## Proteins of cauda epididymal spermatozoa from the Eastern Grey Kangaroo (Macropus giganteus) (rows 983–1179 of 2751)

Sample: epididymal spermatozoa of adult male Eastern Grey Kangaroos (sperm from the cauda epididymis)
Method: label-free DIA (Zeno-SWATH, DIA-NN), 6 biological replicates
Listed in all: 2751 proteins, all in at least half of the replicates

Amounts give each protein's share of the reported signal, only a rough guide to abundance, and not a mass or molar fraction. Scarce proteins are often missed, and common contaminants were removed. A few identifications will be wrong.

UFD1 Ubiquitin recognition factor in ER-associated degradation protein 1 from Vombatus ursinus: 0.013%
AKR1A1 Aldo-keto reductase family 1 member A1 from Vombatus ursinus: 0.013%
ENDOD1 Endonuclease domain-containing 1 protein from Phascolarctos cinereus: 0.013%
PABPC1 Polyadenylate-binding protein from Phascolarctos cinereus: 0.013%
NDRG1 Protein NDRG1 isoform X1 from Phascolarctos cinereus: 0.013%
FIS1 Mitochondrial fission 1 protein from Vombatus ursinus: 0.013%
SCAMP1 Secretory carrier-associated membrane protein from Phascolarctos cinereus: 0.013%
VKORC1 vitamin-K-epoxide reductase (warfarin-sensitive) from Phascolarctos cinereus: 0.013%
ATAD1 Outer mitochondrial transmembrane helix translocase from Vombatus ursinus: 0.013%
LOC110209363 Carnitine O-palmitoyltransferase 2, mitochondrial from Phascolarctos cinereus: 0.013%
BTBD16 BTB/POZ domain-containing protein 16 from Phascolarctos cinereus: 0.013%
SEC61A1 SEC61 translocon subunit alpha 1 from Vombatus ursinus: 0.013%
AP1B1 Adaptor related protein complex 1 subunit beta 1 from Vombatus ursinus: 0.013%
LOC114047643 Enoyl reductase (ER) domain-containing protein from Vombatus ursinus: 0.013%
A0A4X2KYS8 Isocitrate dehydrogenase [NAD] subunit, mitochondrial from Vombatus ursinus: 0.013%
ECHDC1 Ethylmalonyl-CoA decarboxylase from Phascolarctos cinereus: 0.013%
EIF6 Eukaryotic translation initiation factor 6 from Vombatus ursinus: 0.013%
LOC110192402 Lysine--tRNA ligase from Phascolarctos cinereus: 0.013%
PGM1 Phosphoglucomutase-1 from Phascolarctos cinereus: 0.013%
PTPMT1 Phosphatidylglycerophosphatase and protein-tyrosine phosphatase 1 from Phascolarctos cinereus: 0.013%
PFKFB1 6-phosphofructo-2-kinase/fructose-2, 6-bisphosphatase 1 isoform X1 from Phascolarctos cinereus: 0.013%
LOC110193362 Non-structural maintenance of chromosomes element 3 homolog from Phascolarctos cinereus: 0.013%
NDUFAF5 Arginine-hydroxylase NDUFAF5, mitochondrial from Vombatus ursinus: 0.013%
ACYP2 Acylphosphatase from Vombatus ursinus: 0.013%
RPL22 Large ribosomal subunit protein eL22 from Phascolarctos cinereus: 0.013%
CAND2 Cullin associated and neddylation dissociated 2 (putative) from Vombatus ursinus: 0.013%
CLTA Clathrin light chain from Phascolarctos cinereus: 0.013%
AP2S1 AP-2 complex subunit sigma from Phascolarctos cinereus: 0.013%
RGS22 Regulator of G-protein signaling 22 isoform X1 from Phascolarctos cinereus: 0.013%
NDUFA4 Cytochrome c oxidase subunit NDUFA4 from Vombatus ursinus: 0.013%
HARS Histidine--tRNA ligase, cytoplasmic from Phascolarctos cinereus: 0.013%
FSIP2 Fibrous sheath-interacting protein 2 isoform X1 from Phascolarctos cinereus: 0.012%
RPL19 Ribosomal protein L19 from Vombatus ursinus: 0.012%
NARS1 Asparagine--tRNA ligase, cytoplasmic from Vombatus ursinus: 0.012%
VARS1 Valine--tRNA ligase from Vombatus ursinus: 0.012%
ALDH7A1 Alpha-aminoadipic semialdehyde dehydrogenase from Vombatus ursinus: 0.012%
VTN Vitronectin from Phascolarctos cinereus: 0.012%
RAP1A small monomeric GTPase from Vombatus ursinus: 0.012%
UBE2V2 Ubiquitin-conjugating enzyme E2 variant 2 from Phascolarctos cinereus: 0.012%
RPLP0 60S acidic ribosomal protein P0 from Phascolarctos cinereus: 0.012%
GPT2 alanine transaminase from Vombatus ursinus: 0.012%
MROH1 Maestro heat-like repeat-containing protein family member 1 isoform X1 from Phascolarctos cinereus: 0.012%
GANAB Neutral alpha-glucosidase AB from Phascolarctos cinereus: 0.012%
DNAH5 Dynein heavy chain 5, axonemal isoform X1 from Phascolarctos cinereus: 0.012%
HINT1 Histidine triad nucleotide-binding protein 1 from Phascolarctos cinereus: 0.012%
NUP155 Nuclear pore complex protein Nup155 from Vombatus ursinus: 0.012%
CHKB Ethanolamine kinase from Phascolarctos cinereus: 0.012%
CKAP4 Cytoskeleton-associated protein 4 from Phascolarctos cinereus: 0.012%
A0A4X2JUK4 ADAM metallopeptidase domain 8 from Vombatus ursinus: 0.012%
APEH Acylamino-acid-releasing enzyme from Vombatus ursinus: 0.012%
DNAJB1 DnaJ homolog subfamily B member 1 isoform X1 from Phascolarctos cinereus: 0.012%
NUDT12 NAD-capped RNA hydrolase NUDT12 from Vombatus ursinus: 0.012%
FKBP14 peptidylprolyl isomerase from Phascolarctos cinereus: 0.012%
LEMD2 LEM domain-containing protein 2 from Phascolarctos cinereus: 0.012%
NUP93 Nuclear pore complex protein Nup93 from Phascolarctos cinereus: 0.012%
PSMD1 26S proteasome non-ATPase regulatory subunit 1 from Phascolarctos cinereus: 0.012%
PSMC3 26S proteasome regulatory subunit 6A from Phascolarctos cinereus: 0.012%
STT3A Dolichyl-diphosphooligosaccharide--protein glycosyltransferase subunit STT3A from Vombatus ursinus: 0.012%
DNAH10 LOW QUALITY PROTEIN: dynein heavy chain 10, axonemal from Phascolarctos cinereus: 0.012%
RPL10 60S ribosomal protein L10 from Phascolarctos cinereus: 0.012%
FAH Fumarylacetoacetase from Vombatus ursinus: 0.012%
SMC3 Structural maintenance of chromosomes protein from Vombatus ursinus: 0.012%
LRRC59 Leucine-rich repeat-containing protein 59 from Vombatus ursinus: 0.012%
TMEM33 Transmembrane protein 33 from Vombatus ursinus: 0.012%
RPL26 60S ribosomal protein L26 from Phascolarctos cinereus: 0.012%
ANXA1 Annexin from Vombatus ursinus: 0.012%
RPL14 Large ribosomal subunit protein eL14 from Phascolarctos cinereus: 0.012%
ADGB Androglobin isoform X1 from Phascolarctos cinereus: 0.012%
PGP Glycerol-3-phosphate phosphatase from Vombatus ursinus: 0.012%
RTN4IP1 NAD(P)H oxidoreductase RTN4IP1, mitochondrial from Vombatus ursinus: 0.012%
HNRNPL Heteroous nuclear ribonucleoprotein L from Vombatus ursinus: 0.012%
XPNPEP3 Xaa-Pro aminopeptidase 3 from Phascolarctos cinereus: 0.012%
CFAP53 Cilia- and flagella-associated protein 53 from Vombatus ursinus: 0.012%
ARL3 ADP-ribosylation factor-like protein 3 from Vombatus ursinus: 0.012%
MCCC1 Methylcrotonoyl-CoA carboxylase subunit alpha, mitochondrial from Phascolarctos cinereus: 0.012%
PTGR2 Prostaglandin reductase 2 from Vombatus ursinus: 0.012%
VTA1 Vacuolar protein sorting-associated protein VTA1 homolog from Vombatus ursinus: 0.012%
PRPF19 Pre-mRNA-processing factor 19 from Vombatus ursinus: 0.012%
ECHDC1 Ethylmalonyl-CoA decarboxylase from Vombatus ursinus: 0.012%
SLC25A37 Mitoferrin-1 from Vombatus ursinus: 0.012%
GGACT Gamma-glutamylaminecyclotransferase from Phascolarctos cinereus: 0.012%
DNAH1 Dynein axonemal heavy chain 1 from Vombatus ursinus: 0.012%
USP50 Ubiquitin carboxyl-terminal hydrolase 50 from Phascolarctos cinereus: 0.012%
PSMD3 26S proteasome non-ATPase regulatory subunit 3 from Vombatus ursinus: 0.012%
SFPQ Splicing factor proline and glutamine rich from Vombatus ursinus: 0.012%
SACM1L Phosphatidylinositol-3-phosphatase SAC1 from Vombatus ursinus: 0.012%
COPZ1 Coatomer subunit zeta from Phascolarctos cinereus: 0.012%
YKT6 Synaptobrevin homolog YKT6 from Vombatus ursinus: 0.012%
NDRG3 NDRG family member 3 from Vombatus ursinus: 0.012%
RIBC2 RIB43A-like with coiled-coils protein 2 from Phascolarctos cinereus: 0.011%
SRI Sorcin from Vombatus ursinus: 0.011%
HEXB Beta-hexosaminidase from Vombatus ursinus: 0.011%
PDIA5 Protein disulfide-isomerase A5 from Vombatus ursinus: 0.011%
USP5 Ubiquitin carboxyl-terminal hydrolase from Phascolarctos cinereus: 0.011%
MPST Sulfurtransferase from Phascolarctos cinereus: 0.011%
QRICH2 Glutamine-rich protein 2 from Phascolarctos cinereus: 0.011%
FECH Ferrochelatase from Phascolarctos cinereus: 0.011%
ARPC3 Actin-related protein 2/3 complex subunit 3 from Vombatus ursinus: 0.011%
LOC110217777 Mitochondrial adenyl nucleotide antiporter SLC25A24 from Phascolarctos cinereus: 0.011%
NPL N-acetylneuraminate lyase from Vombatus ursinus: 0.011%
CYBC1 Essential for reactive oxygen species protein from Vombatus ursinus: 0.011%
RAD23B UV excision repair protein RAD23 from Vombatus ursinus: 0.011%
ANXA5 Annexin from Vombatus ursinus: 0.011%
DNAJC11 DnaJ homolog subfamily C member 11 from Vombatus ursinus: 0.011%
MCCC1 Methylcrotonoyl-CoA carboxylase subunit alpha, mitochondrial from Vombatus ursinus: 0.011%
PTPN6 protein-tyrosine-phosphatase from Vombatus ursinus: 0.011%
ATP6V0D1 V-type proton ATPase subunit from Vombatus ursinus: 0.011%
OPA1 Dynamin-like GTPase OPA1, mitochondrial from Phascolarctos cinereus: 0.011%
PCYOX1 Prenylcysteine oxidase 1 from Phascolarctos cinereus: 0.011%
NUTF2 Nuclear transport factor 2 from Vombatus ursinus: 0.011%
SLC25A34 Solute carrier family 25 member 34 from Phascolarctos cinereus: 0.011%
ANKEF1 Ankyrin repeat and EF-hand domain containing 1 from Vombatus ursinus: 0.011%
PPME1 Protein phosphatase methylesterase 1 from Vombatus ursinus: 0.011%
NMNAT1 Nicotinamide-nucleotide adenylyltransferase from Phascolarctos cinereus: 0.011%
HNRNPAB Heterogeneous nuclear ribonucleoprotein A/B from Vombatus ursinus: 0.011%
VAPA Vesicle-associated membrane protein-associated protein A from Phascolarctos cinereus: 0.011%
PI4KA Phosphatidylinositol 4-kinase alpha from Phascolarctos cinereus: 0.011%
KYAT1 Kynurenine--oxoglutarate transaminase 1 from Phascolarctos cinereus: 0.011%
MAIP1 Matrix AAA peptidase interacting protein 1 from Vombatus ursinus: 0.011%
ARMC3 Armadillo repeat-containing protein 3 isoform X1 from Phascolarctos cinereus: 0.011%
CSNK1G2 non-specific serine/threonine protein kinase from Phascolarctos cinereus: 0.011%
DNPEP Aspartyl aminopeptidase from Vombatus ursinus: 0.011%
DDX39B RNA helicase from Vombatus ursinus: 0.011%
COPA Coatomer subunit alpha from Phascolarctos cinereus: 0.011%
LMAN2L Lectin, mannose binding 2 like from Vombatus ursinus: 0.011%
NUP50 Nuclear pore complex protein Nup50 from Vombatus ursinus: 0.011%
EFR3A Protein EFR3 homolog A from Vombatus ursinus: 0.011%
PRPSAP1 Phosphoribosyl pyrophosphate synthetase associated protein 1 from Vombatus ursinus: 0.011%
PREP Prolyl endopeptidase from Vombatus ursinus: 0.011%
ABCC11 ATP binding cassette subfamily C member 11 from Vombatus ursinus: 0.011%
SLC25A32 Solute carrier family 25 member 32 from Vombatus ursinus: 0.011%
SPMIP1 Sperm microtubule inner protein 1 from Vombatus ursinus: 0.011%
INTS3 Integrator complex subunit 3 isoform X1 from Phascolarctos cinereus: 0.011%
TOMM40 Uncharacterized protein from Vombatus ursinus: 0.011%
LRRC18 Leucine-rich repeat-containing protein 18 from Vombatus ursinus: 0.011%
BAIAP2 BAR/IMD domain-containing adapter protein 2 from Vombatus ursinus: 0.011%
RPS19 Small ribosomal subunit protein eS19 from Phascolarctos cinereus: 0.011%
LOC114050535 Oxysterol-binding protein from Vombatus ursinus: 0.011%
RPS14 Small ribosomal subunit protein uS11 from Phascolarctos cinereus: 0.011%
RTCB RNA-splicing ligase RtcB homolog from Vombatus ursinus: 0.011%
PSIP1 PC4 and SFRS1-interacting protein from Vombatus ursinus: 0.011%
RPL31 Large ribosomal subunit protein eL31 from Phascolarctos cinereus: 0.011%
SPG7 Mitochondrial inner membrane m-AAA protease component paraplegin from Vombatus ursinus: 0.011%
PGRMC2 Membrane-associated progesterone receptor component 2 from Phascolarctos cinereus: 0.011%
MCCC2 Methylcrotonoyl-CoA carboxylase beta chain, mitochondrial from Phascolarctos cinereus: 0.011%
A0A4X2KJR9 Calcium-binding tyrosine phosphorylation-regulated protein from Vombatus ursinus: 0.011%
SLC2A3 Solute carrier family 2, facilitated glucose transporter member 3 from Vombatus ursinus: 0.011%
ACOT7 palmitoyl-CoA hydrolase from Phascolarctos cinereus: 0.011%
SLC25A20 Mitochondrial carnitine/acylcarnitine carrier protein from Phascolarctos cinereus: 0.011%
HK2 Hexokinase-2 from Vombatus ursinus: 0.011%
PMM2 Phosphomannomutase from Vombatus ursinus: 0.011%
YWHAH 14-3-3 protein eta from Phascolarctos cinereus: 0.011%
LOC110196025 Probable C-mannosyltransferase DPY19L1 isoform X1 from Phascolarctos cinereus: 0.011%
MESD LRP chaperone MESD from Vombatus ursinus: 0.011%
ALAD Delta-aminolevulinic acid dehydratase from Vombatus ursinus: 0.011%
ABCD3 ATP-binding cassette sub-family D member 3 from Phascolarctos cinereus: 0.011%
RDH14 Retinol dehydrogenase 14 from Vombatus ursinus: 0.01%
PPP2R5C Serine/threonine-protein phosphatase 2A 56 kDa regulatory subunit from Vombatus ursinus: 0.01%
ATP6V1D V-type proton ATPase subunit D from Vombatus ursinus: 0.01%
LOC110215189 Septin-2 from Phascolarctos cinereus: 0.01%
STXBP2 Syntaxin-binding protein 2 isoform X4 from Phascolarctos cinereus: 0.01%
AK4 Adenylate kinase 4, mitochondrial from Vombatus ursinus: 0.01%
PDCD11 Protein RRP5 homolog from Phascolarctos cinereus: 0.01%
MYO6 Unconventional myosin-VI from Phascolarctos cinereus: 0.01%
NUP37 Nucleoporin Nup37 from Vombatus ursinus: 0.01%
LOC110199822 cAMP-dependent protein kinase catalytic subunit alpha from Phascolarctos cinereus: 0.01%
SIRT5 NAD-dependent protein deacylase sirtuin-5, mitochondrial from Vombatus ursinus: 0.01%
LOC110194859 Cytosolic 5'-nucleotidase 1A-like isoform X1 from Phascolarctos cinereus: 0.01%
SSR1 Translocon-associated protein subunit alpha from Phascolarctos cinereus: 0.01%
PDCD6IP Programmed cell death 6-interacting protein from Phascolarctos cinereus: 0.01%
KIAA2013 KIAA2013 from Vombatus ursinus: 0.01%
SPTB Spectrin beta chain from Phascolarctos cinereus: 0.01%
RPL27A Large ribosomal subunit protein uL15 from Phascolarctos cinereus: 0.01%
COPS7B COP9 signalosome subunit 7B from Vombatus ursinus: 0.01%
A0A4X2LJZ3 Prefoldin subunit 3 from Vombatus ursinus: 0.01%
TSTA3 GDP-L-fucose synthase from Phascolarctos cinereus: 0.01%
ARHGAP1 Rho GTPase activating protein 1 from Vombatus ursinus: 0.01%
LOC110216636 Betaine--homocysteine S-methyltransferase 1 from Phascolarctos cinereus: 0.01%
MYADM Myeloid-associated differentiation marker from Phascolarctos cinereus: 0.01%
PPA1 inorganic diphosphatase from Phascolarctos cinereus: 0.01%
BANF2 Barrier-to-autointegration factor-like protein from Vombatus ursinus: 0.01%
DDX39A RNA helicase from Vombatus ursinus: 0.01%
GYG1 glycogenin glucosyltransferase from Vombatus ursinus: 0.01%
AMACR Alpha-methylacyl-CoA racemase isoform X2 from Phascolarctos cinereus: 0.01%
RAD23A UV excision repair protein RAD23 from Vombatus ursinus: 0.01%
PSMB6 Proteasome subunit beta from Phascolarctos cinereus: 0.01%
RPL35 Large ribosomal subunit protein uL29 from Phascolarctos cinereus: 0.01%
RPL23 Large ribosomal subunit protein uL14 from Vombatus ursinus: 0.01%
MTAP S-methyl-5'-thioadenosine phosphorylase from Vombatus ursinus: 0.01%
VIM Vimentin from Phascolarctos cinereus: 0.01%
A0A4X2JSN5 14-3-3 domain-containing protein from Vombatus ursinus: 0.01%
PSAT1 Phosphoserine aminotransferase from Phascolarctos cinereus: 0.01%
RPL35A Large ribosomal subunit protein eL33 from Phascolarctos cinereus: 0.01%
NME1 Nucleoside diphosphate kinase from Vombatus ursinus: 0.01%
PGM3 Phosphoacetylglucosamine mutase from Vombatus ursinus: 0.01%
MLF1 Myeloid leukemia factor 1 isoform X3 from Phascolarctos cinereus: 0.01%
NDUFA12 NADH dehydrogenase [ubiquinone] 1 alpha subcomplex subunit 12 from Phascolarctos cinereus: 0.01%